## Mus musculus Adss1, Adenylosuccinate synthetase isozyme 1 (entries 1 to 153 of 307)

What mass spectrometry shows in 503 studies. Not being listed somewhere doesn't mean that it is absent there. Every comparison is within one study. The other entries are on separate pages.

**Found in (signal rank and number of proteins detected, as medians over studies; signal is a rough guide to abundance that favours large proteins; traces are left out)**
- rectus femoris muscle [#60 of 2700 (1 study)]
- triceps brachii muscle [#71 of 2000 (1 study)]
- muscle [#76 of 2200 (2 studies, 74 to 79)]
- skeletal muscle [#110 of 3000 (18 studies, middle half 92 to 180)]
- extensor digitorum longus muscle [#130 of 3400 (2 studies, 100 to 150)]
- diaphragm [#190 of 6100 (1 study)]
- gastrocnemius muscle [#120 of 2300 (8 studies, middle half 110 to 140)]
- tibialis anterior muscle [#120 of 1900 (4 studies, 78 to 150)]
- soleus muscle [#160 of 3500 (8 studies, middle half 130 to 190)]
- blood myeloid cells [#230 of 6000 (1 study)]
- AML cells [#230 of 5600 (1 study)]
- flexor digitorum brevis muscle [#130 of 1700 (1 study)]
- quadriceps muscle [#170 of 3100 (3 studies, 87 to 220)]
- muscle-tendon junction [#200 of 3400 (1 study)]
- bone marrow neutrophils [#230 of 3700 (4 studies, 120 to 380)]
- spinal cord macrophages [#470 of 8400 (1 study)]
- lineage-negative bone marrow cells [#340 of 4000 (1 study)]
- heart infarct border zone [#290 of 2900 (1 study)]
- cultured microglia [#510 of 7000 (1 study)]
- tendon [#390 of 3600 (1 study)]
- corpus callosum [#480 of 5100 (2 studies, 250 to 710)]
- ventral tegmental area [#390 of 3200 (1 study)]
- lung neutrophils [#460 of 4000 (2 studies, 180 to 730)]
- gonadal white adipocytes [#630 of 7600 (1 study)]
- bone marrow inflammatory monocytes [#600 of 6700 (1 study)]
- heart [#450 of 3400 (36 studies, middle half 390 to 580)]
- left ventricle [#470 of 3500 (6 studies, 100 to 1000)]
- synovial fluid [#350 of 2000 (1 study)]
- bone marrow monocytes [#510 of 4100 (1 study)]
- right ventricle [#550 of 4600 (3 studies, 550 to 1100)]
- bone marrow myeloid cells [#140 of 300 (1 study)]
- preosteoclasts [#630 of 5600 (1 study)]
- cardiomyocytes [#370 of 1800 (3 studies, 370 to 500)]
- blood basophils [#540 of 3700 (1 study)]
- Hoxb8-derived macrophages [#650 of 5100 (2 studies, 480 to 810)]
- dorsal root ganglion macrophages [#390 of 1900 (1 study)]
- heart left ventricle [#490 of 2900 (7 studies, 250 to 820)]
- thalamus [#900 of 8800 (1 study)]
- osteoclasts [#590 of 3400 (1 study)]
- blood progenitor cells [#950 of 8300 (1 study)]
- brain interstitial fluid [#240 of 510 (1 study)]
- nucleus accumbens [#810 of 5400 (1 study)]
- brown adipose tissue [#740 of 4300 (11 studies, middle half 650 to 1100)]
- Hoxb8-derived neutrophils [#730 of 3900 (1 study)]
- BV-2 cells [#920 of 6000 (5 studies, 620 to 1800)]
- forebrain [#840 of 4700 (2 studies, 450 to 1200)]
- cardiac outflow tract [#1000 of 6200 (1 study)]
- monocytic MDSCs [#560 of 1900 (1 study)]
- RAW264.7 cells [#830 of 3800 (6 studies, 650 to 1400)]
- spinal cord [#790 of 3300 (5 studies, 320 to 2200)]
- bone marrow-derived macrophages [#840 of 3600 (13 studies, middle half 660 to 1000)]
- bone marrow [#950 of 4400 (4 studies, 290 to 1200)]
- forearm bone [#1100 of 6400 (1 study)]
- Ba/F3 cells [#1000 of 4900 (1 study)]
- cortical GFP-negative cells [#900 of 3900 (2 studies, 700 to 1100)]
- C2C12 myotubes [#890 of 3700 (4 studies, 460 to 1200)]
- nucleus pulposus [#960 of 4300 (1 study)]
- pelvis [#1100 of 6100 (1 study)]
- B16-F10 cells [#1300 of 7400 (1 study)]
- hematopoietic progenitor cells [#1300 of 6600 (1 study)]
- femur [#1300 of 6200 (1 study)]
- cortex [#1100 of 4200 (3 studies, 660 to 1600)]
- calvaria [#1100 of 4600 (1 study)]
- alveolar type 2 cells [#1000 of 3700 (1 study)]
- bone marrow pro/pre-B cells [#1100 of 4200 (1 study)]
- frontal cortex [#1300 of 5400 (2 studies, 420 to 2100)]
- hematopoietic stem cells [#680 of 1500 (3 studies, 560 to 1800)]
- Hoxb8 progenitor cells [#1200 of 4800 (1 study)]
- skeletal muscle fibers [#720 of 1700 (2 studies, 700 to 740)]
- iKras PDAC cells [#1300 of 5100 (1 study)]
- splenic red pulp macrophages [#1400 of 6400 (1 study)]
- microglia [#1400 of 6100 (8 studies, middle half 1200 to 2000)]
- thoracic aorta [#1600 of 7900 (1 study)]
- LLC cells [#1300 of 5500 (1 study)]
- blood plasma [#910 of 2400 (1 study)]
- midbrain [#1300 of 5100 (1 study)]
- astrocytes [#1600 of 6800 (2 studies, 1100 to 2100)]
- bone marrow stromal cells [#540 of 800 (1 study)]
- neural retina [#1500 of 6200 (2 studies, 740 to 2300)]
- brain [#1400 of 5200 (36 studies, middle half 1100 to 1700)]
- sciatic nerve [#1700 of 6700 (4 studies, 1200 to 3200)]
- spleen [#1700 of 7000 (10 studies, middle half 1300 to 2000)]
- forebrain excitatory neurons [#1400 of 4700 (1 study)]
- retina [#1400 of 4500 (11 studies, middle half 1100 to 2200)]
- hypothalamus [#1500 of 5000 (8 studies, middle half 1200 to 1600)]
- bone marrow-derived macrophages (Mus musculus with Mycobacterium avium) [#980 of 2100 (1 study)]
- Hoxb8-FL cells [#1100 of 2600 (1 study)]
- preMegE bone marrow progenitors [#1400 of 4200 (1 study)]
- peritoneal macrophages [#1800 of 6800 (1 study)]
- striatum [#1600 of 5100 (9 studies, middle half 1200 to 2000)]
- cerebrospinal fluid [#1000 of 2000 (2 studies, 720 to 1300)]
- C2C12 cells [#1800 of 6100 (2 studies, 1000 to 2500)]
- lung adenocarcinoma cells [#1700 of 5500 (1 study)]
- peripheral nerve [#1200 of 2900 (1 study)]
- cerebellum [#1600 of 4500 (10 studies, middle half 1200 to 1800)]
- CD8+ T cells [#2000 of 7700 (3 studies, 1600 to 3400)]
- IMG microglial cells [#2100 of 7700 (2 studies, 970 to 3200)]
- immortalized macrophages [#1700 of 4900 (1 study)]
- cerebral cortex [#1700 of 5000 (13 studies, middle half 1100 to 2200)]
- spleen B cells [#1900 of 5900 (2 studies, 1400 to 2400)]
- motor cortex [#1100 of 2100 (1 study)]
- stomach [#2200 of 7400 (2 studies, 1600 to 2700)]
- hepatocytes [#2000 of 6600 (3 studies, 1600 to 4500)]
- LSK hematopoietic stem and progenitor cells [#980 of 1500 (1 study)]
- liver [#1800 of 5100 (71 studies, middle half 1400 to 2200)]
- natural killer cells [#1700 of 4600 (2 studies, 1200 to 2200)]
- ventral mesencephalon [#970 of 1500 (1 study)]
- inhibitory forebrain neurons [#1600 of 3800 (1 study)]
- bone marrow-derived dendritic cells [#1500 of 3200 (1 study)]
- macrophages [#1900 of 5500 (2 studies, 350 to 3500)]
- subcutaneous adipose tissue [#2000 of 6200 (2 studies, 560 to 3500)]
- visceral adipose tissue [#2100 of 6400 (2 studies, 2000 to 2300)]
- lung [#2100 of 6300 (15 studies, middle half 1600 to 2400)]
- muscle stem cells [#2000 of 5900 (2 studies, 1600 to 2500)]
- neuroblastoma tumor [#2400 of 8200 (2 studies, 1100 to 3800)]
- prefrontal cortex [#2100 of 5600 (4 studies, 980 to 3200)]
- activated B cells [#2500 of 7800 (2 studies, 2100 to 2900)]
- small cell lung cancer cells [#2100 of 5700 (1 study)]
- hippocampus [#1900 of 4500 (33 studies, middle half 1600 to 2400)]
- aortic root [#1400 of 2400 (1 study)]
- adipose tissue [#2300 of 6500 (1 study)]
- kidney abscess (Mus musculus with Staphylococcus aureus) [#1300 of 2100 (1 study)]
- pre-B cells [#1600 of 3000 (2 studies, 1200 to 2000)]
- circle of Willis [#1900 of 4000 (1 study)]
- skin [#1500 of 2600 (3 studies, 1000 to 3500)]
- paw skin [#2500 of 6900 (2 studies, 960 to 4000)]
- saliva [#1600 of 2700 (1 study)]
- B cells [#2400 of 6000 (3 studies, 2000 to 3500)]
- dorsal root ganglion [#2700 of 7900 (3 studies, 2700 to 5300)]
- abscess interface (Mus musculus with Staphylococcus aureus) [#1400 of 2200 (1 study)]
- RAW264.7 cells (Mus musculus with Streptococcus suis) [#1600 of 2800 (1 study)]
- colon [#2200 of 4800 (3 studies, 1000 to 5200)]
- subcutaneous white adipose tissue [#2600 of 6100 (3 studies, 1500 to 3500)]
- large intestine [#2900 of 7300 (1 study)]
- epididymal white adipose tissue [#2400 of 4800 (3 studies, 1800 to 3800)]
- cancer-associated fibroblasts [#2500 of 5500 (1 study)]
- NCU10K cells [#2100 of 3600 (1 study)]
- MII oocytes [#2500 of 5200 (2 studies, 2300 to 2700)]
- lung tumor [#2700 of 5500 (1 study)]
- late 1-cell embryo [#2600 of 5200 (2 studies, 2300 to 2900)]
- olfactory bulb [#2200 of 3600 (3 studies, 1900 to 2400)]
- preCFU-E bone marrow progenitors [#2400 of 4400 (1 study)]
- brain endothelial cells [#2700 of 5500 (3 studies, 2200 to 3200)]
- dentate gyrus [#2500 of 4700 (1 study)]
- forepaw [#2200 of 3500 (1 study)]
- gonadal adipose tissue [#3000 of 6400 (1 study)]
- LM3 cells [#2900 of 5800 (1 study)]
- late 2-cell embryo [#2800 of 5200 (2 studies, 2500 to 3000)]
- back skin [#2300 of 3600 (1 study)]
- lung fibroblasts [#3200 of 7100 (1 study)]
- aorta [#2600 of 4600 (2 studies, 2200 to 3000)]
- primary hepatocytes [#2700 of 4900 (2 studies, 2400 to 3000)]
- pancreas [#3400 of 7400 (2 studies, 2400 to 4300)]